# Uncharacterized protein (DCTN4) in Gallus gallus [E1BQQ5]

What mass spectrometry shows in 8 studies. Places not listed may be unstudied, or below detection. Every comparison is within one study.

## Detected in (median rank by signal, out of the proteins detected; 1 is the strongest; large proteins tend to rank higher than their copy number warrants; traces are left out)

- brain | #1200 of 6300 (1 study)
- embryonic fibroblasts | #950 of 2300 (1 study)
- bursa of Fabricius (Gallus gallus with Reticuloendotheliosis virus) | #1600 of 5600 (1 study)
- midbrain | #1900 of 5800 (1 study)
- DT40 cells | #1800 of 5100 (2 studies, 1700 to 1800)
- chondrogenic micromass culture | #2100 of 5900 (1 study)
- liver | #2200 of 5300 (1 study)

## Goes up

- chondrogenic micromass cultures from chicken embryonic limb bud chondroprogenitor cells; day 15 vs day 1 of chondrogenic culture: 1.7× (n=3)
- chondrogenic micromass cultures from chicken embryonic limb bud chondroprogenitor cells; day 6 vs day 1 of chondrogenic culture: 1.6× (n=3)

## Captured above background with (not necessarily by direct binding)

- pull-downs of centriolar satellites from sucrose gradient fractions of chicken DT40 cells expressing PCM1-GFP; anti-GFP pull-down of PCM1-GFP vs IgG control pull-down: quantified only in anti-GFP PCM1 (n=5)
- pull-downs of centriolar satellites from sucrose gradient fractions of chicken STIL knockout DT40 cells expressing PCM1-GFP; anti-GFP pull-down of PCM1-GFP vs IgG control pull-down, in STIL knockout cells: quantified only in anti-GFP PCM1 (n=4)